== Human plasma proteins captured by streptolysin O versus C5a peptidase of Streptococcus pyogenes (undiluted plasma, DIA) ==

Two tagged group A Streptococcus proteins were used as baits to fish binding partners out of undiluted pooled human plasma on Strep-Tactin resin. One was streptolysin O, a cholesterol-dependent cytolysin; the other was C5a peptidase (SCPA), a surface protease that cleaves the complement anaphylatoxin C5a. Comparing the two baits removes much of the signal from plasma antibodies that recognise streptococcal proteins in general.

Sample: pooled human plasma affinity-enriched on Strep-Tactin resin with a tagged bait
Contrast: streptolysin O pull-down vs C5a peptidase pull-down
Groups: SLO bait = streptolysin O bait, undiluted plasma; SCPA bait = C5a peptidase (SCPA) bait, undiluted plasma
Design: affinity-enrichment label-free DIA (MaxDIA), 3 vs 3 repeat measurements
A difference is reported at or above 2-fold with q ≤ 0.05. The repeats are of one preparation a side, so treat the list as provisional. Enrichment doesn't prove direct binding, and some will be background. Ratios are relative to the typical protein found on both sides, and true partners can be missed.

Of 114 proteins compared, 18 were enriched.

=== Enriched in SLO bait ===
Gene,Description,Fold,Replicates agreeing
C8A,Complement component C8 alpha chain,42x,3/3
APOE,Apolipoprotein E,6.8x,3/3
SERPING1,Plasma protease C1 inhibitor,6.1x,3/3
C1QB,Complement C1q subcomponent subunit B,5.6x,3/3
C1S,Complement C1s subcomponent,4.8x,3/3
PLG,Plasminogen,4.5x,3/3
IGHG4,Immunoglobulin heavy constant gamma 4,4x,3/3
C6,Complement component C6,3.7x,3/3
C1QC,Complement C1q subcomponent subunit C,3.7x,3/3
IGHV4-38-2/IGHV4-30-4/IGHV4-61/…,Immunoglobulin heavy variable 4-38-2,3.3x,3/3
IGLL5/IGLC1,Immunoglobulin lambda-like polypeptide 5,3.3x,3/3
C1QA,Complement C1q subcomponent subunit A,3.3x,3/3
CLU,Clusterin,2.7x,3/3
IGKV2-28/IGKV2-40/IGKV2D-28/…,Immunoglobulin kappa variable 2-28,2.4x,3/3
C9,Complement component C9,2.3x,3/3
C1R,Complement C1r subcomponent,2.2x,3/3
C5,Complement C5,2x,3/3

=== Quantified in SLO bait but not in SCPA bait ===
Symbol,Protein name,Replicates detected
SPP2,Secreted phosphoprotein 24,3/3

Against this bacterial control, complement component C8 alpha (42-fold), apolipoprotein E (6.8-fold), C1 inhibitor, the C1q, C1r and C1s subunits of the C1 complex, and plasminogen (4.5-fold) stand out. Clusterin and the terminal complement proteins C5, C6 and C9 are also higher. Secreted phosphoprotein 24 was not detected with C5a peptidase.